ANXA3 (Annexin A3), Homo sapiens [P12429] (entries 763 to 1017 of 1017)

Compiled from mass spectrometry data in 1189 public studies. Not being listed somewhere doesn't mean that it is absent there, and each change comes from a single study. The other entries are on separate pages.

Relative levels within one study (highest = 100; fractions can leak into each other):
• MDA-MB-231 cells 100, MCF10A cells 84, BT-549 cells 1
• distal colon 100, proximal colon 59, terminal ileum 29
• fractions of MDA-MB-231 cells: large extracellular vesicles 100, small extracellular vesicles 93, motile vesicles 51, blebbisomes 37

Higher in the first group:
• human 22Rv1 prostate cancer cells | PeS-9 (4 µM, 48 h) vs DMSO vehicle | quantified only in PeS-9 48 h (n=3)
• human A549-ACE2 cells | SARS-CoV-2 infection (24 h) vs mock | 1.7-fold (n=4)
• extracellular vesicles isolated from human amniotic fluid | term vs second trimester gestation | 2.8-fold (n=6)
• ascending colon biopsies from pediatric patients | Crohn's disease affected area vs control | 2.8-fold (n=32)
• ascending colon biopsies from pediatric patients | ulcerative colitis affected area vs control | 3.3-fold (n=30)
• ascending colon biopsies from pediatric patients | Crohn's disease affected area vs non-affected area | 2.5-fold (n=32)
• plasma-derived extracellular vesicles from patients with visceral leishmaniasis | 1 month after liposomal amphotericin B treatment vs active disease before treatment | 2.3-fold (n=3, technical repeats)
• plasma-derived extracellular vesicles from patients with visceral leishmaniasis | 3 months after liposomal amphotericin B treatment vs active disease before treatment | 3-fold (n=3, technical repeats)
• large extracellular vesicles isolated from blood plasma of healthy adults | 7 days storage vs immediate processing, citrate tube | 12-fold (n=3)
• extracellular vesicles isolated by size-exclusion chromatography from bronchoalveolar lavage fluid of adults | COPD patients vs healthy controls | 3.3-fold (n=11)
• human BxPC-3 pancreatic ductal adenocarcinoma cells | RS-35d (20 µM, 24 h) vs DMSO vehicle | 3.2-fold (n=3)
• human Calu-3 cells | SARS-CoV-2 infection (24 h) vs mock | 2.6-fold (n=3)
• human carotid artery tissue | complicated lesion vs atheromatous plaque | 11-fold (n=5)
• formalin-fixed paraffin-embedded tissue from colorectal cancer patients | primary colorectal cancer tumour vs normal colon tissue | 2.1-fold (n=16)
• colon tissue from colorectal cancer patients | colorectal cancer tumor vs adjacent normal tissue | 2.3-fold (n=45)
• colon mucosa from surgical resections of humans | inflamed Crohn's disease vs non-IBD control | 2.5-fold (n=8)
• colorectal adenocarcinoma tissue of colorectal cancer patients vs colonic mucosa of colorectal cancer patients | colorectal adenocarcinoma vs matched benign colonic mucosa | 2-fold (n=15)
• cultured human cancer cells carrying mutant p53 R273H | p62 knockdown vs control shRNA | 1.7-fold (n=2)
• cultured human cancer cells carrying mutant p53 R273H | p53 and p62 double knockdown vs control shRNA | 1.7-fold (n=2)
• human cultured cell line | 17-AAG vs DMSO, in CHIP knockout cells | 2-fold (n=3)
• embryoid bodies differentiated from human HS980 embryonic stem cells vs human HS980 embryonic stem cells | embryoid body differentiation vs undifferentiated stem cells | 4.1-fold (n=3)
• pan-cytokeratin-positive keratinocytes laser-microdissected from FFPE skin biopsies of people | toxic epidermal necrolysis vs healthy skin | 2.8-fold (n=5)
• FACS-sorted erythroid cells from in vitro differentiation of human CD34+ hematopoietic stem and progenitor cells | late basophilic stage vs proerythroblast/early basophilic stage | 2-fold (n=4)
• FACS-sorted erythroid cells from in vitro differentiation of human CD34+ hematopoietic stem and progenitor cells | orthochromatic stage vs polychromatophilic stage | 1.9-fold (n=4)
• microdissected parenchymal regions of pancreas from pancreatic ductal adenocarcinoma patients | neoplastic parenchyma vs histologically healthy acinar parenchyma | 1.7-fold (n=9)
• human gingival fibroblasts cultured in vitro | HSV-1 infection 48 h vs 0 h | 1.6-fold (n=3)
• human gingival fibroblasts cultured in vitro | HSV-1 infection 72 h vs 0 h | 1.7-fold (n=3)
• human Hap1 cells | chloroquine vs untreated | 4.2-fold (n=2)
• human HCT116 colorectal cancer cells | BRG1 knockout after 8 months vs early time point | 2.7-fold (n=2)
• human HCT116 colorectal cancer cells | miR-497-5p mimic vs negative control mimic | 1.5-fold (n=3)
• human HEK293 Flp-In T-REx cells with tetracycline-induced KRAS-APEX2 fusion | KRAS G13D vs wild-type KRAS expression | 1.5-fold (n=3)
• human HEK293 cells | MRPS31 knockout vs wild type | 3.2-fold (n=4)
• human HEK293 cells | MFN2 knockout vs wild type | 1.6-fold (n=5)
• human HEK293 cells | COX6B1 knockout vs wild type | 3.9-fold (n=3)
• human HEK293 cells | ATP5F1B knockout vs wild type | 5-fold (n=3)
• human HEK293 cells | SDHA knockout vs control | 3.4-fold (n=3)
• human HEK293T cells | MLN4924 (2 µM, 24 h) vs DMSO | 2-fold (n=3)
• human HEK293T cells | chronic heat stress 39 °C for 4 days vs 37 °C, Hsp90α knockout | 1.9-fold (n=3)
• human HEK293T cells | chronic heat stress 39 °C for 4 days vs 37 °C, Hsp90β knockout | 1.9-fold (n=3)
• differentiated human HepaRG hepatocyte-like cells | middle-dose deoxynivalenol vs DMSO vehicle | 1.8-fold (n=4)
• differentiated human HepaRG hepatocyte-like cells | high-dose deoxynivalenol vs DMSO vehicle | 2.2-fold (n=4)
• human induced pluripotent stem cells undergoing hepatogenic differentiation | day 12 of hepatogenic differentiation vs day 0 undifferentiated | 8.2-fold (n=4)
• human induced pluripotent stem cells undergoing hepatogenic differentiation | day 12 of HC3X differentiation vs day 0 undifferentiated | 5.7-fold (n=4)
• human induced pluripotent stem cells undergoing hepatogenic differentiation | day 20 of HC3X differentiation vs day 0 undifferentiated | 6.6-fold (n=4)
• 3D spheroids of primary human hepatocytes | serum-free substitute vs fetal bovine serum at seeding, 1 week culture | 17-fold (n=4)
• 3D spheroids of primary human hepatocytes | serum-free substitute vs fetal bovine serum at seeding, 2 weeks culture | 11-fold (n=4)
• 3D spheroids of primary human hepatocytes | serum-free substitute vs fetal bovine serum at seeding, 3 weeks culture | 8.2-fold (n=4)
• human HepG2 cells | JMJD5 knockout vs wild type | 1.8-fold (n=3)
• human HepG2 cells | JMJD5 (KDM8) knockout vs wild type | 1.9-fold (n=3)
• human embryonic stem cell-derived skeletal muscle myotubes (GENEA016 line) differentiated in culture | testosterone, follistatin and myokine cocktail combined vs untreated | 1.7-fold (n=3)
• human embryonic stem cell-derived skeletal muscle myotubes (GENEA016 line) differentiated in culture | follistatin vs untreated | 1.7-fold (n=3)
• human HFF-1 foreskin fibroblasts | HCMV infection (48 h) vs mock, in wild-type cells | 1.7-fold (n=4)
• human HFF-1 foreskin fibroblasts | HCMV infection (72 h) vs mock, in wild-type cells | 1.7-fold (n=4)
• human HFF-1 foreskin fibroblasts | HCMV infection (72 h) vs mock, in ZAP knockout cells | 1.6-fold (n=4)
• human HL-60 acute myeloid leukemia cells | venetoclax-azacitidine resistant subline vs parental | 2.4-fold (n=4)
• human HT-1080 cells | NCGC-6782 (1 µM, 24 h) vs DMSO | 1.6-fold (n=4)
• human hTERT RPE-1 retinal pigment epithelial cells | ionizing radiation-induced senescence vs proliferating cells | 2.4-fold (n=4)
• ionizing radiation-induced senescent human hTERT RPE-1 cells | PRDX6 siRNA vs non-targeting siRNA, in senescent cells | 1.7-fold (n=8)
• human Huh7.5 hepatoma cells transduced with lentivirus | dengue virus 2 infection vs mock, in empty-vector control cells | 3.6-fold (n=5)
• ileal biopsies from patients with Crohn's disease | ulcer edge vs paired non-involved tissue | 1.8-fold (n=8)
• NP-40-soluble fraction of human IMR90 lung fibroblasts | replicative senescent vs proliferative | 1.5-fold (n=4)
• NP-40-soluble fraction of human IMR90 lung fibroblasts | replicative senescent vs proliferative, both ATP-supplemented | 1.7-fold (n=4)
• proliferative early-passage human IMR90 lung fibroblasts | serum starvation (0.01% FBS, 1 day) vs complete medium | 1.8-fold (n=3)
• human IMR90 lung fibroblasts | replicative senescence vs proliferative cells | 1.6-fold (n=4)
• human IMR90 lung fibroblasts | replicative senescence vs proliferative | 1.7-fold (n=4)
• human IMR90 lung fibroblasts | replicative senescence vs proliferative, both treated with 8 uM Bortezomib for 4 h | 1.8-fold (n=4)
• induced hepatocytes differentiated from human iPSCs in culture vs human induced pluripotent stem cells | induced hepatocytes vs iPSCs, both control | 7.6-fold (n=5)
• human induced pluripotent stem cells 201B7 vs human dermal fibroblasts HDF1388 in culture | iPSC 201B7 vs parental dermal fibroblasts | 3.3-fold (n=3)
• intestinal biopsies (ileum or colon) from newly diagnosed, treatment-naive patients and healthy controls | Crohn's disease vs healthy control | 1.5-fold (n=67)
• human iPSC-derived cardiomyocytes | day 60 vs day 5 of maturation, wild type | 3.7-fold (n=3)
• human iPSC-derived cardiomyocytes | day 60 vs day 5 of maturation, cTnC D65A mutant | 6.4-fold (n=3)
• human induced pluripotent stem cells differentiated into keratinocytes in culture | day 17 of differentiation vs day 0 | 8.1-fold (n=5)
• human iPSC-derived macrophages (KOLF2 line) differentiated in culture | LPS (24 h) vs unstimulated | 2.5-fold (n=3)
• human Ff-I01 iPSCs differentiated into hepatocyte-like cells in 2D culture | day 7 of differentiation vs day 0 iPSCs | 1.9-fold (n=3)
• human Ff-I01 iPSCs differentiated into hepatocyte-like cells in 2D culture | day 9 of differentiation vs day 0 iPSCs | 2.9-fold (n=3)
• human Ff-I01 iPSCs differentiated into hepatocyte-like cells in 2D culture | day 11 of differentiation vs day 0 iPSCs | 3.8-fold (n=3)
• human Ff-I01 iPSCs differentiated into hepatocyte-like cells in 2D culture | day 13 of differentiation vs day 0 iPSCs | 3.9-fold (n=3); this study has 2 more such comparisons
• human jejunal enteroids derived from adult stem cells | apical-out suspension culture vs Matrigel culture, both in differentiation medium for 6 days | 1.9-fold (n=4)
• human K562 cells with SNORD98 gene inactivated | PMA vs untreated, in SNORD98-inactivated cells | 2.3-fold (n=4)
• human K562 cells with SNORD91A gene inactivated | PMA vs untreated, in SNORD91A-inactivated cells | 2.9-fold (n=4)
• formalin-fixed paraffin-embedded kidney transplant biopsies from patients | polyomavirus BK nephropathy vs stable graft function control | quantified only in BK nephropathy (n=5, technical repeats)
• kidney organoids differentiated from human induced pluripotent stem cells | day 34 vs day 22 of differentiation | 1.9-fold (n=3)
• RIPA-soluble protein fraction of human liver tissue | severe alcohol-related hepatitis vs healthy liver | 10-fold (n=11)
• RIPA-soluble protein fraction of human liver tissue | alcohol-related cirrhosis vs healthy liver | 3.7-fold (n=11)
• FACS-sorted red-labelled human MCF10A breast epithelial cells | coculture with M1B26 cells (bulk red cells) vs MCF10A cells alone | 1.7-fold (n=5)
• human MCF7 breast cancer cells | STARD7 shRNA knockdown vs control shRNA | 1.6-fold (n=3)
• human MCF7 breast cancer cells | long-term estrogen-deprived (LTED) vs parental, both serum-starved and unstimulated | 1.9-fold (n=3)
• human MCF7 breast cancer cells | tamoxifen-resistant (TAMR) vs parental, both serum-starved and unstimulated | 2-fold (n=3)
• human MCF7 breast cancer cells | long-term estrogen-deprived (LTED) cells in their own estrogen-free medium vs parental cells in normal medium | 2.4-fold (n=3)
• human MCF7 breast cancer cells | long-term estrogen deprivation vs parental regular medium | 1.6-fold (n=3)
• human MDA-MB-231 breast cancer cells | palbociclib (7 days) vs DMSO, in serum-containing medium | 1.6-fold (n=2)
• human MDA-MB-231 breast cancer cells | palbociclib (7 days) vs DMSO, serum-free medium for the last 24 h | 1.5-fold (n=3)
• in vitro polarized macrophages derived from blood monocytes of healthy donors | M1 polarization (LPS + IFN-gamma) vs M2 polarization (IL-4 + IL-13) | quantified only in M1 macrophages (n=3)
• human OVCAR3 ovarian cancer cells | wheldone (1 µM, 24 h) vs DMSO | 1.7-fold (n=3)
• formalin-fixed paraffin-embedded pancreas tissue from people | pancreatic ductal adenocarcinoma vs normal | 2.5-fold (n=9)
• human induced pluripotent stem cell-derived retinal pigment epithelium monolayers | 48 h after enzymatic dissociation vs undissociated monolayer | 2.1-fold (n=3)
• human RPE1 cells arrested in G1 with palbociclib | palbociclib 6 days vs 2 days | 1.5-fold (n=3)
• human RPE1 cells arrested in G1 with palbociclib | palbociclib alone (enlarged) vs palbociclib plus Torin1 for 6 days | 1.5-fold (n=3)
• in vitro differentiated human SGBS adipocytes | 10 µM TBBPA vs DMSO (8 days) | 2.3-fold (n=4)
• human SH-SY5Y neuroblastoma cells | FT671 vs DMSO, undifferentiated | quantified only in Undiff FT671 (n=3)
• human SH-SY5Y neuroblastoma cells | differentiation for 10 days vs undifferentiated, wild type | 7.1-fold (n=3)
• skin biopsies of human volunteers | skin incision vs contralateral non-incised skin | 4.2-fold (n=21)
• full-thickness skin biopsies from leg wounds of healthy older adults | 2 days after wounding vs 1 day after wounding | 2.9-fold (n=14)
• full-thickness skin biopsies from leg wounds of healthy older adults | 7 days after wounding vs 1 day after wounding | 2.1-fold (n=14)
• sonicate fluid from arthroplasty components removed at revision surgery from people | periprosthetic joint infection vs non-infectious arthroplasty failure | 24-fold (n=24)
• postoperative abdominal drain fluid from patients after pancreatic surgery | postoperative leakage vs no leakage, day 3 after surgery | 2.3-fold (n=14)
• human SW1222 colorectal cancer cells | hypoxia vs normoxia, both at pH 6.4 | 1.5-fold (n=3)
• human SW1222 colorectal cancer cells | acidic pH 6.4 vs pH 7.4, both in hypoxia | 1.6-fold (n=3)
• human SW620 colorectal adenocarcinoma cells vs human SW480 colorectal adenocarcinoma cells | SW620 vs SW480 cells | 1.7-fold (n=3)
• syncytiotrophoblasts differentiated in culture from human trophoblast stem cells | BAP1 overexpression vs control, after syncytiotrophoblast differentiation | 1.7-fold (n=3)
• post-mortem middle temporal lobe grey matter from human donors | early-onset Alzheimer's disease vs age-matched cognitively unimpaired younger controls | 1.7-fold (n=11)
• PMA-differentiated human THP-1 macrophages | MVA infection (12 h) vs mock-infected (12 h) | 2-fold (n=2)
• PMA-differentiated human THP-1 macrophages | MVA infection with cytosine arabinoside (12 h) vs mock-infected (12 h) | 2.1-fold (n=2)
• human U251 glioblastoma cells under continuous temozolomide treatment | temozolomide for 21 days vs untreated | 1.6-fold (n=5)
• tissue-engineered human veins | reconditioning with whole blood vs decellularized | 4.3-fold (n=15)
• human WPMY-1 prostate stromal cells | miR-141 overexpression vs scrambled control | 11-fold (n=3)

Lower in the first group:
• human 22Rv1 prostate cancer cells vs human RWPE-1 benign prostate epithelial cells | 22Rv1 prostate cancer cells vs benign RWPE-1 cells, both in MEM | 5.5-fold (n=3)
• human A1847 ovarian cancer cells | dBET6-resistant vs parental | 24-fold (n=4)
• human A1847 ovarian cancer cells | thalidomide-degrader-resistant vs parental | 25-fold (n=4)
• adrenal gland tissue from children | adrenocortical tumour vs normal adrenal tissue | 3.7-fold (n=32)
• surgically resected breast tissue from patients with triple-negative breast cancer | triple-negative breast tumor vs matched adjacent non-tumor tissue | 2.1-fold (n=9)
• human BT-549 breast cancer cells vs human MCF-10A breast epithelial cells | BT-549 triple-negative breast cancer cells vs non-tumorigenic MCF-10A cells | 110-fold (n=9)
• human C3A hepatocellular carcinoma cells | 3D culture vs 2D culture | 3-fold (n=3)
• human pluripotent stem cell-derived cardiac organoids (DM-matured) with corrected DSP gene | INCB054329 vs vehicle in DSP-corrected organoids | 1.5-fold (n=4)
• human cerebral organoids derived from stem cells | day 25 vs day 0 of differentiation | 1.8-fold (n=4)
• human cerebral organoids derived from stem cells | day 43 vs day 0 of differentiation | 1.4-fold (n=4)
• human cerebral organoids derived from stem cells | day 70 vs day 0 of differentiation | 1.7-fold (n=4)
• human cerebral organoids derived from stem cells | day 120 vs day 0 of differentiation | 2.3-fold (n=4)
• 10-week cortical organoids differentiated from human induced pluripotent stem cells vs human induced pluripotent stem cells (UCLiOO017-A-1 line) | cortical organoids (IDMA medium) vs undifferentiated iPSCs | quantified only in iPSC (n=3)
• human Daoy medulloblastoma cells | LIN28B siRNA vs non-targeting control siRNA | 1.7-fold (n=3)
• human neural stem cells differentiated in culture for 14 days vs human neural stem cells in culture | 14 days of differentiation (PBS) vs undifferentiated | 2.8-fold (n=3)
• adipocytes differentiated in culture from stromal vascular fraction cells of human subcutaneous adipose tissue | rosiglitazone vs solvent control | 2-fold (n=7)
• human H460 lung cancer cells | TM9SF2 knockdown vs non-targeting shRNA control | 1.6-fold (n=3)
• human H9 embryonic stem cells | UBE2K shRNA knockdown vs non-targeting shRNA | 1.6-fold (n=5)
• human HaCaT keratinocyte cells transduced with lentiviral shRNA | filaggrin shRNA knockdown vs scrambled shRNA control | 1.7-fold (n=4)
• human HCC827 lung adenocarcinoma cells | gefitinib-resistant HCC827/GR vs parental HCC827 | 1.9-fold (n=3)
• human HCT116 colorectal cancer cells | CSC-enriched spheroids in serum-free 3D culture vs adherent parental cells in serum-containing medium | 3.7-fold (n=3)
• left ventricular heart tissue of humans | Barth syndrome vs non-failing donors | 1.9-fold (n=13)
• human HEK293 cells | FLAG-UPF3A overexpression vs wild type | quantified only in wild type (n=4)
• human HEK293 cells | Tim8b knockout vs wild type, both untreated | 1.7-fold (n=3)
• human HL-60 clone 15 cells | sodium butyrate plus IL-5 (5 days) vs undifferentiated | 1.7-fold (n=4)
• human HT-1080 cells | PSTK knockout vs wild type, both treated with BSO | quantified only in wild type + BSO (n=5)
• human hiPSC-derived Ngn2-induced neurons vs human hiPSCs | Ngn2-induced neurons (18 days) vs hiPSCs | 11-fold (n=2)
• H9 human embryonic stem cells differentiating into induced neurons by NGN2 induction | day 2 vs day 0 of neuronal differentiation | 1.9-fold (n=2)
• H9 human embryonic stem cells differentiating into induced neurons by NGN2 induction | day 4 vs day 0 of neuronal differentiation | 3.8-fold (n=2)
• H9 human embryonic stem cells differentiating into induced neurons by NGN2 induction | day 6 vs day 0 of neuronal differentiation | 7-fold (n=2)
• H9 human embryonic stem cells differentiating into induced neurons by NGN2 induction | day 8 vs day 0 of neuronal differentiation | 10-fold (n=2); this study has 2 more such comparisons
• human iPSC-derived NGN2-induced glial-free excitatory neurons (igNeurons) differentiated from iPSCs | 9 days of differentiation vs undifferentiated iPSCs | 6.7-fold (n=3)
• human iPSC-derived NGN2-induced glial-free excitatory neurons (igNeurons) differentiated from iPSCs | day 40 neurons vs undifferentiated iPSCs | 12-fold (n=3)
• human iPSC-derived cells carrying doxycycline-inducible NGN2, cultured feeder-free | day 7 of neuronal induction vs undifferentiated iPSCs | 2-fold (n=3)
• human iPSC-derived cells carrying doxycycline-inducible NGN2, cultured feeder-free | day 14 of neuronal induction vs undifferentiated iPSCs | 2.7-fold (n=3)
• human induced pluripotent stem cells differentiated into keratinocytes in culture | passage 0 vs day 17 of differentiation | 2.2-fold (n=5)
• human KOLF2.1J iPSCs differentiated into neurons in culture | day 7 of neuronal differentiation vs undifferentiated iPSCs | 5.4-fold (n=5)
• human KOLF2.1J iPSCs differentiated into neurons in culture | day 10 of neuronal differentiation vs undifferentiated iPSCs | 6.2-fold (n=5)
• human KOLF2.1J iPSCs differentiated into neurons in culture | day 14 of neuronal differentiation vs undifferentiated iPSCs | 8.7-fold (n=5)
• human KOLF2.1J iPSCs differentiated into neurons in culture | day 21 of neuronal differentiation vs undifferentiated iPSCs | 14-fold (n=5)
• human KOLF2.1J iPSCs differentiated into neurons in culture | day 28 of neuronal differentiation vs undifferentiated iPSCs | 12-fold (n=5)
• human NGN3-inducible iPSC-derived neurons (NGN3m line) differentiated in culture | day 3 vs day 0 of doxycycline-induced NGN3 differentiation | 2.4-fold (n=3)
• human NGN3-inducible iPSC-derived neurons (NGN3m line) differentiated in culture | day 5 vs day 0 of doxycycline-induced NGN3 differentiation | 5-fold (n=3)
• human NGN3-inducible iPSC-derived neurons (NGN3m line) differentiated in culture | day 5 vs day 3 of doxycycline-induced NGN3 differentiation | 2.1-fold (n=3)
• human K029A melanoma cells | chronic BRAF-inhibitor resistant vs parental, both DMSO-treated | 3.4-fold (n=3)
• human K562 leukemia cells | CDS2 knockout vs control sgRNA | 2.1-fold (n=4)
• human K562 chronic myeloid leukemia cells and their imatinib-resistant derivative ImR | imatinib-resistant ImR vs parental K562, both drug-free | 1.7-fold (n=4)
• culture medium of human kidney PDGFRβ+ mesenchymal cells | TGF-β1 (72 h) vs untreated | 1.4-fold (n=3)
• liver tissue from patients with hepatocellular carcinoma | hepatocellular carcinoma tumor vs adjacent non-tumor tissue | 2.7-fold (n=124)
• fresh-frozen tumour tissue from patients with liver or bile duct cancers | hepatocellular carcinoma vs intrahepatic cholangiocarcinoma on normal liver | 3.5-fold (n=6)
• human LNCaP prostate cancer cells vs human RWPE-1 benign prostate epithelial cells | LNCaP prostate cancer cells vs benign RWPE-1 cells, both in MEM | quantified only in RWPE-1 MEM (n=3)
• lung tissue biopsies from adult patients | idiopathic pulmonary fibrosis vs control | 2.7-fold (n=11)
• surgically resected lung tissue from lung adenocarcinoma patients | lung adenocarcinoma vs matched adjacent normal lung | 3.1-fold (n=22)
• lung tissue of non-small cell lung cancer patients | lung tumor vs normal tumor-adjacent tissue | 4.6-fold (n=25)
• soluble protein fraction of human lung tissue | idiopathic pulmonary fibrosis vs non-ILD control | 2.4-fold (n=5)
• airway cells laser-microdissected from human lung tissue sections | fibrotic honeycomb airways vs non-fibrotic control airways | 1.8-fold (n=6)
• early-stage non-small cell lung cancer tumours | large cell neuroendocrine carcinoma vs adenocarcinoma | 1.7-fold (n=10)
• human MCF-7 breast cancer cells FACS-sorted from 3D spheroids | co-culture with neural progenitor cells vs spheroids alone | 1.8-fold (n=4)
• human MDA-MB-231 triple-negative breast cancer cells | cisplatin-resistant vs cisplatin-sensitive | 1.5-fold (n=3)
• human MDA-MB-231 triple-negative breast cancer cells | radioresistant vs parental (radiosensitive) | 1.6-fold (n=3)
• neural progenitor cells differentiated from human induced pluripotent stem cells vs human induced pluripotent stem cells | neural progenitor cells vs pluripotent stem cells | 3.8-fold (n=6)
• 3D neural stem cell spheroids derived from human SBAD2 iPSCs by neural induction vs human SBAD2 induced pluripotent stem cells | day 21 neural stem cells vs day 0 iPSCs | quantified only in hiPSC D0 (n=5)
• formalin-fixed paraffin-embedded pancreas tissue from people | acinar cell carcinoma vs normal | 8.5-fold (n=9)
• formalin-fixed paraffin-embedded pancreas tissue from people | pancreatoblastoma vs normal | 3.8-fold (n=9)
• human PaTu-8902 pancreatic cancer cells | 500 nM brequinar (7 days) vs DMSO | 1.4-fold (n=3)
• bioprinted 3D vascularized placenta barrier tissue models made from primary human trophoblasts and stroma cells | late-stage vs early-stage model | 1.6-fold (n=3)
• right ventricular myocardium of human hearts | HFrEF with right ventricular dysfunction vs non-failing donor hearts | 1.6-fold (n=10)
• human RPE1 cells | TBC1D20 knockout vs wild type | quantified only in wild type (n=3)
• stimulated whole saliva pooled from healthy adult volunteers | 0.22 um filtration vs non-processed | quantified only in Non-processed (n=3)
• in vitro differentiated human SGBS adipocytes | rosiglitazone vs DMSO (8 days) | 1.6-fold (n=3)
• sputum of adults and adolescents | primary ciliary dyskinesia vs cystic fibrosis before therapy | 1.6-fold (n=29)
• human pluripotent stem cells differentiating into cerebral organoids | 4 days vs 0 min of differentiation | 1.6-fold (n=4)
• human pluripotent stem cells differentiating into cerebral organoids | 8 days vs 0 min of differentiation | 1.5-fold (n=4)
• tumour interstitial fluid from human skin tumour biopsies | squamous cell carcinoma vs basal cell carcinoma | 4.4-fold (n=7)
• human U-2 OS osteosarcoma cells | CPSF6 knockdown vs non-silencing control, both at 39 °C | 1.7-fold (n=4)
• visceral abdominal adipose tissue of adults | severe obesity vs non-obese controls | 1.7-fold (n=16)

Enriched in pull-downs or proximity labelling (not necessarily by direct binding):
• anti-HA immunoprecipitates from human ARPE19 cells with doxycycline-inducible CLN3-HA | CLN3-HA pull-down under starvation vs control pull-down | 2.3-fold (n=3)
• immunoprecipitates from parental human HCT116 cells | HUWE1 pull-down vs IgG control, parental cells | 4.5-fold (n=3)
• immunoprecipitates from human HCT116 cells with the wild-type HUWE1 cysteine re-introduced at the endogenous locus | HUWE1 pull-down vs IgG control, HUWE1-WT cells | 3-fold (n=3)
• NeutrAvidin pull-downs from polarized human T84 cell monolayers on transwell inserts | basolateral biotinylated pull-down vs non-biotinylated background | 4-fold (n=4)

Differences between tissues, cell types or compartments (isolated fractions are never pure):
• Homo sapiens | embryonal carcinoma cells vs foreskin fibroblasts | quantified only in EC cells (n=3)
• Homo sapiens A549 cells | late vs early endosomes, infected without amphotericin B | 2.2-fold higher (n=3)
• Homo sapiens | primary adipocytes vs stromal vascular fraction | 17-fold lower (n=7)
• Homo sapiens culture medium | amniotic mesenchymal stem cell medium vs amniotic epithelial cell medium | 39-fold lower (n=3)
• Homo sapiens ascites | EV-rich SEC fraction vs bulk protein SEC fraction | 65-fold higher (n=12)
• Homo sapiens | blood outgrowth endothelial cells vs umbilical vein endothelial cells, both untreated | 6.8-fold higher (n=3)
• extracellular vesicles isolated by density gradient from postmortem brain tissue of individuals with Alzheimer's disease | density fraction 8 vs fraction 1 | 1.9-fold lower (n=5)
• archival FFPE triple-negative breast cancer tissue, laser-microdissected cellular neighborhoods | immune-enriched vs tumor-enriched cellular neighborhood | 13-fold higher (n=4)
• Homo sapiens culture medium | CAF secretome vs colorectal cancer cell secretome | 2.3-fold lower (n=9)
• Homo sapiens cardiac progenitor cells extracellular vesicles | P1 subpopulation vs unfractionated bulk sEVs | 2.3-fold higher (n=4)
• small extracellular vesicles from human cardiac progenitor cell cultures, SEC-separated | P1 vs P2 subpopulation | 1.8-fold higher (n=4)
• Homo sapiens CD4+ T cells | nucleus vs cytosol, resting cells | 3.8-fold lower (n=3)
• Homo sapiens CD4+ T cells | membrane/organelle fraction vs cytosol, resting cells | 3.3-fold lower (n=3)
• cortical brain tissue of healthy adult humans | isolated cerebral vessels vs bulk cortical tissue | 34-fold higher (n=4)
• Homo sapiens | cultured fibroblasts vs cultured keratinocytes | 130-fold lower (n=5)
• conditioned medium of human DiFi colorectal cancer cells | exomeres vs extracellular vesicle pellet, 2D culture | quantified only in EV pellet 2D (n=3)
• conditioned medium of human DiFi colorectal cancer cells | exomeres vs extracellular vesicle pellet, 3D culture | quantified only in EV pellet 3D (n=3)
• conditioned medium of human DiFi colorectal cancer cells grown in a 3D hollow-fiber bioreactor | non-vesicular fraction vs small EVs | 26-fold lower (n=4)
• Homo sapiens | embryonic stem cells vs foreskin fibroblasts | quantified only in hESCs (n=3)
• laser-capture microdissected formalin-fixed lung tissue from humans | epithelium overlying fibroblastic foci vs IPF alveoli | 1.8-fold lower (n=11)
• laser-microdissected epithelial cells from human fallopian tube lesions and high-grade serous carcinoma | FOXJ1-positive vs FOXJ1-negative epithelium | 2.3-fold lower (n=25)
• Homo sapiens | fibroblasts vs embryonic stem cells | 6.2-fold lower (n=3)
• Homo sapiens | fibroblastic focus vs adjacent alveoli | 5.7-fold lower (n=6)
• laser-capture microdissected formalin-fixed lung tissue from humans | fibroblastic foci vs IPF alveoli | 5.3-fold lower (n=12)
• Homo sapiens | fibroblasts vs iPSCs | 6.4-fold lower (n=3)
• Homo sapiens | foreskin fibroblasts vs H9 embryonic stem cells | 2.2-fold lower (n=3)
• Homo sapiens | foreskin fibroblasts vs HS980 embryonic stem cells | 1.5-fold lower (n=3)
• Homo sapiens | tumor cell regions vs cancer-associated fibroblast regions | 5.7-fold higher (n=3)
• Homo sapiens | HCT116 vs HCT15 cells, both with BSA vehicle | 2-fold higher (n=6)
• Homo sapiens HEK293F cells | nuclear fraction vs cytoplasmic fraction | 8.9-fold lower (n=4)
• Homo sapiens | hepatic stellate cells vs hepatocytes | quantified only in Stellate cells (n=3)
• Homo sapiens | HepG2 cells vs PH5CH hepatocytes | 3.3-fold lower (n=3)
• Homo sapiens | HLE cells vs PH5CH hepatocytes | 54-fold lower (n=3)
• Homo sapiens | HT-29 cells vs iPSCs | 2.5-fold higher (n=3)
• Homo sapiens | Huh-7 Lunet hepatoma cells vs HEK293 cells | quantified only in Huh-7 Lunet (n=4)
• Homo sapiens | HUVECs vs iPSCs | 14-fold higher (n=3)
• Homo sapiens | hiPS cells vs HEK293 cells, both carrying inducible KRAB-dCas9 | 6.8-fold higher (n=3)
• Homo sapiens | KURAMOCHI vs OVSAHO cells | 2.7-fold higher (n=6)
• Homo sapiens | KURAMOCHI vs NIHOVCAR3 cells | 2-fold higher (n=6)
• Homo sapiens | KURAMOCHI vs CAOV3 cells | 2.3-fold higher (n=6)
• Homo sapiens | low-density vs normal-density neutrophils, both from G-CSF-treated donors | 1.9-fold lower (n=6)
• laser-microdissected formalin-fixed paraffin-embedded lung sections from people with idiopathic pulmonary fibrosis | blood vessels vs alveoli | 3.8-fold lower (n=3)
• extracellular vesicles from human MDA-MB-231 breast cancer cells | MoVes vs small EVs | 1.8-fold lower (n=3)
• human neural stem cells | nucleus vs whole cell input | 2.8-fold lower (n=4)
• human neural stem cells | nucleus vs cytosol | 3.1-fold lower (n=4)
• Homo sapiens | islets vs exocrine tissue, non-pregnant | 2.5-fold lower (n=6)
• Homo sapiens | stroma vs tumor epithelium | 4.2-fold lower (n=15)
• Homo sapiens | RKO cells vs iPSCs | 7-fold lower (n=3)
• Homo sapiens | SCC-25 cells vs HSC-6 cells | 1.6-fold lower (n=3)
• human SW480 colorectal cancer cells | small extracellular vesicles vs cell lysate | 2-fold higher (n=3)
• human SW480 colorectal cancer cells | large extracellular vesicles vs cell lysate | 1.9-fold higher (n=3)
• human SW620 colorectal cancer cells | large extracellular vesicles vs cell lysate | 1.6-fold higher (n=3)
• Homo sapiens trophectoderm stem cells | extracellular vesicles vs whole cell lysate | 2.1-fold higher (n=6)
• Homo sapiens | visceral vs subcutaneous adipose tissue | 2.8-fold higher (n=32)
• Homo sapiens | whole adipose tissue vs stromal vascular fraction | 3-fold lower (n=7)